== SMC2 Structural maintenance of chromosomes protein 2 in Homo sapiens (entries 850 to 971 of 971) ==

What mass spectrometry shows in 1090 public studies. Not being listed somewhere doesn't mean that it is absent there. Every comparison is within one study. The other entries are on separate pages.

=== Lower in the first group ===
  100 nM crenolanib vs DMSO control — extracellular vesicles secreted by human MOLM-14 acute myeloid leukemia cells — 1.8-fold (n=3)
  10 nM crenolanib plus 50 nM HPI-1 vs DMSO control — extracellular vesicles secreted by human MOLM-14 acute myeloid leukemia cells — 1.8-fold (n=3)
  differentiation medium vs proliferation medium — immortalized human skeletal muscle cells (7304.1 line) in differentiation medium vs immortalized human skeletal muscle cells (7304.1 line) in proliferation medium — 1.9-fold (n=3)
  day 10 vs day 1 of differentiation, without IGF1 — primary human myotubes differentiated in culture from skeletal muscle myoblasts in serum-free medium — 1.9-fold (n=4)
  day 10 vs day 1 of differentiation, with IGF1 — primary human myotubes differentiated in culture from skeletal muscle myoblasts in serum-free medium — 1.9-fold (n=4)
  ALKAL2 with lorlatinib vs ALKAL2 alone, 24 h — human NB1 neuroblastoma cells — 1.3-fold (n=2)
  doxycycline-induced CDS2 knockout vs DMSO vehicle — human OMM2.5 uveal melanoma cells expressing Cas9 with a doxycycline-inducible CDS2 sgRNA — 1.9-fold (n=3)
  MEK inhibitor (72 h) vs DMSO — human high-grade serous ovarian cancer cells — 1.7-fold (n=3)
  RMC-7977 (168 h) vs DMSO — human PANC-1 pancreatic cancer cells — 1.8-fold (n=3)
  sotorasib (5 days) vs DMSO — human pancreatic ductal adenocarcinoma cells — 1.5-fold (n=3)
  day 59 duct-like organoids vs day 13 pancreatic progenitors — pancreatic cells differentiated in vitro from human embryonic stem cell line HUES8 — 1.8-fold (n=3)
  5 uM brequinar (24 h) vs DMSO — human PaTu-8902 pancreatic cancer cells — 1.3-fold (n=3)
  500 nM brequinar (7 days) vs DMSO — human PaTu-8902 pancreatic cancer cells — 1.4-fold (n=3)
  β-boswellic acid (50 µM, 48 h) vs untreated — human PC-3 prostate cancer cells — 1.5-fold (n=3)
  day 3 vs day 0 of neuronal induction, 2D culture — human ReNcell neural stem cells differentiated into neurons — 2.1-fold (n=2)
  day 8 vs day 0 of neuronal induction, 2D culture — human ReNcell neural stem cells differentiated into neurons — 4-fold (n=2)
  day 18 vs day 0 of neuronal induction, 2D culture — human ReNcell neural stem cells differentiated into neurons — 3-fold (n=2)
  day 3 vs day 0 of neuronal induction, 3D culture — human ReNcell neural stem cells differentiated into neurons — 1.6-fold (n=2); this study has 2 more such comparisons
  palbociclib 6 days vs 2 days — human RPE1 cells arrested in G1 with palbociclib — 1.6-fold (n=3)
  retinoic acid (7 days) vs vehicle — human SH-SY5Y neuroblastoma cells — 1.9-fold (n=3)
  differentiated vs undifferentiated, wild type — human SH-SY5Y neuroblastoma cells — 1.6-fold (n=3)
  FT671 vs DMSO, undifferentiated — human SH-SY5Y neuroblastoma cells — 1.8-fold (n=3)
  retinoic acid in 10% FBS for 6 days vs undifferentiated — human SH-SY5Y neuroblastoma cells — 1.8-fold (n=3)
  retinoic acid then retinoic acid plus TPA in 10% FBS for 6 days vs undifferentiated — human SH-SY5Y neuroblastoma cells — 1.9-fold (n=3)
  differentiation for 10 days vs undifferentiated, wild type — human SH-SY5Y neuroblastoma cells — 7.7-fold (n=3)
  doxycycline-induced EWSR1-FLI1 knockdown vs untreated — human SK-ES-1 Ewing sarcoma cells with doxycycline-inducible EWSR1-FLI1 shRNA — 1.5-fold (n=3)
  FB23-2 (8 µM, 24 h) vs DMSO — patient-derived SU-DIPGXIII diffuse midline glioma cells — 2.4-fold (n=3)
  day 60 vs day 40 — intact dorsal forebrain-enriched telencephalic organoids grown from human H9 embryonic stem cells — 1.3-fold (n=3)
  day 90 vs day 60 — intact dorsal forebrain-enriched telencephalic organoids grown from human H9 embryonic stem cells — 1.4-fold (n=3)
  PMA-differentiated M0 macrophages vs undifferentiated THP-1 monocytes — PMA-differentiated human THP-1 macrophages vs human THP-1 cells — 6-fold (n=3)
  TBXT-inhibiting DARPin D4 vs control DARPin E3_5, both with non-targeting sgRNA — human UM-Chor1 chordoma cells expressing Cas9 — 1.9-fold (n=3)
  TBXT-inhibiting DARPin D4 vs control DARPin E3_5, both with IGFBP3 knockout — human UM-Chor1 chordoma cells expressing Cas9 — 1.9-fold (n=3)
  TA shRNA knockdown vs no knockdown, both with doxycycline for 9 days — human WaGa Merkel cell carcinoma cells — 12-fold (n=3)
  TA shRNA knockdown vs wild type (10 days) — human WaGa Merkel cell carcinoma cells — 5.3-fold (n=3)
  etoposide-resistant WERI-ETOR vs parental WERI-RB1 — human WERI-RB1 retinoblastoma cells — 1.7-fold (n=5)
  aging vs control — human WI-38 fibroblast cells — 6.9-fold

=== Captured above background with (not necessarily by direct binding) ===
  NCAP-GFP-His pull-down vs GFP-His alone, both untreated — anti-His pull-downs from human A549 lung carcinoma cells transfected with GFP-His-tagged constructs — 2.8-fold (n=3)
  3xFLAG-AMBRA1 pull-down vs 3xFLAG alone — anti-FLAG pull-downs from human BT-12 atypical teratoid rhabdoid tumor cells — 2.1-fold (n=5)
  Sid bait pull-down vs resin without bait, untreated cells — Sid-bait resin pull-downs from human cultured cells — quantified only in untreated, Sid (n=3)
  EZH2 pull-down vs IgG control — anti-EZH2 pull-downs from human DIPG007 diffuse midline glioma cells vs anti-IgG control pull-downs from human DIPG007 diffuse midline glioma cells — 3.8-fold (n=3)
  BirA*-GR pull-down vs BirA* alone, both vehicle-treated — BioID streptavidin pull-downs of BirA*-GR from human Flp-In T-REx 293 cells vs streptavidin pull-downs of BirA* control from human Flp-In T-REx 293 cells — 3-fold (n=2)
  ADAR1 p150 EAA mutant bait vs GFP control bait, no interferon — tagged-bait pull-downs from human Flp-In T-REx 293 cells — 3.6-fold (n=3)
  anti-p62 immunoprecipitation vs IgG control, tetrasomy 5 cells with bafilomycin A1 — immunoprecipitates from human HCT116 colon carcinoma cells — quantified only in 5/4 p62 BafA1 (n=4)
  wild-type Sec61b pull-down vs control pull-down — Sec61b pull-downs from human HEK293 cells — 4.7-fold (n=2)
  wild-type Sec61b pull-down with ER stress-inducing drug vs control pull-down — Sec61b pull-downs from human HEK293 cells — 5.2-fold (n=2)
  One-STrEP-LGP2 pull-down vs One-STrEP-Cherry pull-down — Strep-tag pull-downs from human HEK293 cells — quantified only in LGP2 bait (n=3)
  GFP-METTL9 pull-down vs GFP alone — GFP-Trap pull-downs from human HEK-293 T-REx Flp-In cells — 4.7-fold (n=3)
  FLAG-POLR3B wild type pull-down vs empty FLAG vector, both with riluzole — anti-FLAG pull-downs from human HEK293 cells transfected with FLAG-tagged constructs — quantified only in WT riluzole (n=3)
  APEX2-CFTR WT pull-down vs non-transfected cells — streptavidin pull-downs of biotinylated proteins from human HEK293 cells — 3.6-fold (n=3)
  FAME immunoprecipitation vs negative control immunoprecipitation — immunoprecipitates from human HEK293 cells expressing mouse FAME — 4.1-fold (n=6)
  10 µM P4:30 probe vs DMSO without probe — streptavidin pull-downs of probe-labeled proteins from HEK293 cell lysate — 2.1-fold (n=4, technical repeats)
  eGFP-FAN1 pull-down vs parental cells without GFP-FAN1 — GFP-Trap pull-downs from nuclear-enriched extracts of human HEK293 Flp-In T-REx cells — 9.4-fold (n=4)
  anti-CCT3 IP vs mock IgG IP, cytoplasmic fraction — pull-downs from the cytoplasmic fraction of DSP-crosslinked human HEK293-F cells — quantified only in cytoplasm CCT3 (n=4)
  ZBTB11-GFP pull-down vs GFP alone — anti-GFP chromatin pull-downs from human HEK293T cells with doxycycline-induced GFP-tagged protein — quantified only in ZBTB11-GFP (n=2)
  ZBTB7A-GFP pull-down vs GFP alone — anti-GFP chromatin pull-downs from human HEK293T cells with doxycycline-induced GFP-tagged protein — quantified only in ZBTB7A-GFP (n=2)
  APEX2-SEC12 vs APEX2 alone, in TECPR2 mutant cells — human 293T cells expressing APEX2 alone or APEX2-tagged ER exit site components — 6.3-fold (n=4)
  APEX2-SEC13 vs APEX2 alone, in TECPR2 mutant cells — human 293T cells expressing APEX2 alone or APEX2-tagged ER exit site components — 9.1-fold (n=4)
  APEX2-SEC16A vs APEX2 alone, in TECPR2 mutant cells — human 293T cells expressing APEX2 alone or APEX2-tagged ER exit site components — 6.9-fold (n=4)
  APEX2-SEC23A vs APEX2 alone, in TECPR2 mutant cells — human 293T cells expressing APEX2 alone or APEX2-tagged ER exit site components — 3.8-fold (n=4); this study has 3 more such comparisons
  FAM134C homodimer pull-down vs Venus fragments alone — anti-GFP pull-downs from human HEK293T cells transiently expressing split-Venus fragments — 4.2-fold (n=3)
  SFB-FAM134B pull-down vs SFB-empty pull-down, both with non-targeting siRNA — pull-downs of SFB-tagged proteins from human HEK293T cells — 2.6-fold (n=3)
  HA-NS1 (F103/M106, G184) pull-down vs untransfected control — anti-HA pull-downs from human HEK293T cells — 18-fold (n=4)
  full-length HA-NS1 (PR8, S103/I106, G184) pull-down vs untransfected control — anti-HA pull-downs from human HEK293T cells — 8.5-fold (n=4)
  full-length HA-NS1 (F103/M106, G184) pull-down vs untransfected control — anti-HA pull-downs from human HEK293T cells — 5.2-fold (n=4)
  AKAP2 pull-down vs empty vector pull-down — Strep-Tactin pull-downs from human HEK293T cells — quantified only in AKAP2 bait (n=3)
  TOMM22-FLAG pull-down vs empty vector pull-down — anti-FLAG pull-downs from mitochondria of human HEK293T cells — 2.4-fold (n=4)
  MCP-MLLx3-HSF1 pull-down vs unfused MCP pull-down — anti-FLAG pull-downs from human HEK293T cells expressing dCas9 and a CXCR4-targeting gRNA — quantified only in MLLx3-HSF1 (n=4)
  MCP-HSF1-BEL1 pull-down vs unfused MCP pull-down — anti-FLAG pull-downs from human HEK293T cells expressing dCas9 and a CXCR4-targeting gRNA — quantified only in HSF1-BEL1 (n=4)
  MCP-BEL1-VP16x2 pull-down vs unfused MCP pull-down — anti-FLAG pull-downs from human HEK293T cells expressing dCas9 and a CXCR4-targeting gRNA — quantified only in BEL1-VP16x2 (n=4)
  MCP-VP16x2-BEL1 pull-down vs unfused MCP pull-down — anti-FLAG pull-downs from human HEK293T cells expressing dCas9 and a CXCR4-targeting gRNA — quantified only in VP16x2-BEL1 (n=4)
  MCP-VIRF2-ICP4-11-MLLx3 pull-down vs unfused MCP pull-down — anti-FLAG pull-downs from human HEK293T cells expressing dCas9 and a CXCR4-targeting gRNA — quantified only in VIRF2-ICP4-MLLx3 (n=4)
  BBS4-GFP pull-down vs GFP alone — anti-GFP pull-downs from human HEK293T cells transfected with GFP constructs — quantified only in BBS4 bait (n=4)
  BBS6-GFP pull-down vs GFP alone — anti-GFP pull-downs from human HEK293T cells transfected with GFP constructs — quantified only in BBS6 bait (n=4)
  IRE1α-TurboID vs V5-TurboID control, both with tunicamycin — streptavidin pull-downs of biotinylated proteins from human HMC-1.2 mast cell leukemia cells expressing IRE1α-TurboID vs streptavidin pull-downs of biotinylated proteins from human HMC-1.2 mast cell leukemia cells expressing V5-TurboID — 3-fold (n=3)
  IRE1β-TurboID vs V5-TurboID control, both with tunicamycin — streptavidin pull-downs of biotinylated proteins from human HMC-1.2 mast cell leukemia cells expressing IRE1β-TurboID vs streptavidin pull-downs of biotinylated proteins from human HMC-1.2 mast cell leukemia cells expressing V5-TurboID — 2.3-fold (n=3)
  His-VHHp62 pull-down vs beads without VHHp62 — anti-His magnetic bead pull-downs from lysates of human Huh7 cells — 2.3-fold (n=3)
  GFP-PRICKLE1 pull-down vs GFP alone — anti-GFP pull-downs from human MDA-MB-231 breast cancer cells stably expressing GFP or GFP-PRICKLE1 — quantified only in GFP-PRICKLE1 (n=2)
  NDP52 IP vs control IP, both irradiated — human Group 3 medulloblastoma cells — 2.2-fold (n=3)
  miniTurbo-mCherry-p62 proximity labelling vs mCherry-p62 without miniTurbo — streptavidin pull-downs of biotinylated proteins from human RPE1 cells stably expressing mCherry-p62 — 3-fold (n=4)
  APEX2-CCNF biotinylation with biotin-phenol vs without biotin-phenol — streptavidin pull-downs from human SH-SY5Y cells stably expressing myc-APEX2-CCNF — 2.9-fold (n=3)
  SLAP-Flag pull-down vs control pull-down — anti-Flag pull-downs from human SW620 colorectal cancer cells — 3.1-fold (n=3)
  MCL1 pull-down vs control IgG, in control siRNA cells — immunoprecipitates from human U2OS cells — quantified only in MCL1 IP, control siRNA (n=3)
  MCL1 pull-down vs control IgG, in HUWE1 siRNA cells — immunoprecipitates from human U2OS cells — quantified only in MCL1 IP, HUWE1 knockdown (n=3)

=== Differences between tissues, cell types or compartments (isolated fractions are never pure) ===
  cancer-associated fibroblasts vs cancer cell lines — Homo sapiens — 1.7-fold lower (n=3)
  cortical plate vs ventricular zone — microdissected layers of human developing neocortex — 5.4-fold lower (n=4, technical repeats)
  nucleus vs cytoplasm in mock-infected cells — Homo sapiens cultured cells — 2.8-fold lower (n=4)
  supermeres vs extracellular vesicle pellet, 2D culture — conditioned medium of human DiFi colorectal cancer cells — quantified only in EV pellet 2D (n=3)
  embryonic stem cells vs foreskin fibroblasts — Homo sapiens — 8-fold higher (n=3)
  fibroblasts vs iPSCs — Homo sapiens — 1.4-fold lower (n=3)
  foreskin fibroblasts vs H9 embryonic stem cells — Homo sapiens — 1.4-fold lower (n=3)
  immortalized HCMEC/D3 cells vs primary HBMVEC — Homo sapiens — 2.3-fold higher (n=3)
  HCT116 vs HCT15 cells, both with BSA vehicle — Homo sapiens — 2-fold lower (n=6)
  nuclear fraction vs cytoplasmic fraction — Homo sapiens HEK293F cells — 1.8-fold higher (n=4)
  microsomes vs cell lysate — human HEK293T cells expressing cleavable epitope-tagged REEP5 — 1.5-fold lower (n=3)
  microsomes vs cell lysate — human HEK293T cells expressing cleavable epitope-tagged SEC61b — 1.4-fold lower (n=3)
  HepG2 cells vs PH5CH hepatocytes — Homo sapiens — 2.8-fold lower (n=3)
  Huh-7 Lunet hepatoma cells vs HEK293 cells — Homo sapiens — 1.8-fold lower (n=4)
  HUVECs vs iPSCs — Homo sapiens — 7.7-fold lower (n=3)
  CD44-negative GLAST-negative oligodendrocyte-like cells vs CD44-positive GLAST-positive astrocyte-like cells — sorted cells of the IDH1-mutant astrocytoma-derived line LGG275 after growth factor withdrawal — 1.5-fold higher (n=3)
  low-density vs normal-density neutrophils, both from G-CSF-treated donors — Homo sapiens — 2.9-fold higher (n=6)
  MCF-7 vs HEK293 cells — Homo sapiens — 1.9-fold lower (n=3)
  MoVes vs small EVs — extracellular vesicles from human MDA-MB-231 breast cancer cells — 2.1-fold lower (n=3)
  hSYN1::dTomato+ neurons vs SOX2::EGFP+ progenitors at day 40 — Homo sapiens — 3.3-fold lower (n=3)
  hSYN1::dTomato+ neurons vs SOX2::EGFP+ progenitors at day 60 — Homo sapiens — 3-fold lower (n=3)
  hSYN1::dTomato+ neurons vs SOX2::EGFP+ progenitors at day 90 — Homo sapiens — 3-fold lower (n=3)
  hSYN1::dTomato+ neurons vs SOX2::EGFP+ progenitors at day 120 — Homo sapiens — 3.7-fold lower (n=3)
  SCC-25 cells vs HSC-6 cells — Homo sapiens — 2-fold lower (n=3)
  small extracellular vesicles vs cell lysate — human SW480 colorectal cancer cells — quantified only in SW480 lysate (n=3)
  small membrane-bound remnants vs cell lysate — human SW620 colorectal cancer cells — quantified only in SW620 lysate (n=3)

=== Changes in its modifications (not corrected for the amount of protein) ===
  K1025 acetylation (O95347): HDAC3 knockout with catalytically inactive HDAC3 vs wild type — human HAP1 cells — 1.6-fold lower (n=3)
  K1160 acetylation (O95347): HDAC3 knockout with catalytically inactive HDAC3 vs wild type — human HAP1 cells — 1.4-fold lower (n=3)
  K320 acetylation (O95347): HDAC3 knockout with catalytically inactive HDAC3 vs wild type — human HAP1 cells — 1.5-fold lower (n=3)
  K330 acetylation (O95347): HDAC3 knockout with catalytically inactive HDAC3 vs wild type — human HAP1 cells — 1.4-fold lower (n=3)
  K424 acetylation (O95347): HDAC3 knockout with catalytically inactive HDAC3 vs wild type — human HAP1 cells — 1.5-fold lower (n=3)
  K431 acetylation (O95347): HDAC3 knockout with catalytically inactive HDAC3 vs wild type — human HAP1 cells — 1.6-fold lower (n=3)
  K455 acetylation (O95347): HDAC3 knockout with catalytically inactive HDAC3 vs wild type — human HAP1 cells — 1.5-fold lower (n=3)
  K481 acetylation (O95347): HDAC3 knockout with catalytically inactive HDAC3 vs wild type — human HAP1 cells — 1.6-fold lower (n=3)
  K892 acetylation (O95347): HDAC3 knockout with catalytically inactive HDAC3 vs wild type — human HAP1 cells — 1.6-fold lower (n=3)
  K898 acetylation (O95347): HDAC3 knockout with catalytically inactive HDAC3 vs wild type — human HAP1 cells — 1.6-fold lower (n=3)
  S60 phosphorylation (O95347): DYRK1A(WT)-SFB overexpression vs parental — human RPE-1 retinal pigment epithelial cells — 1.9-fold lower (n=4)
  S60 phosphorylation (O95347): kinase-dead DYRK1A(K188R)-SFB vs wild-type DYRK1A-SFB overexpression — human RPE-1 retinal pigment epithelial cells — 2-fold higher (n=4)
  T574 phosphorylation (O95347): vvDD-IL2 vaccinia virus infection vs mock — human PANC-1 pancreatic carcinoma cells — 1.9-fold lower (n=4)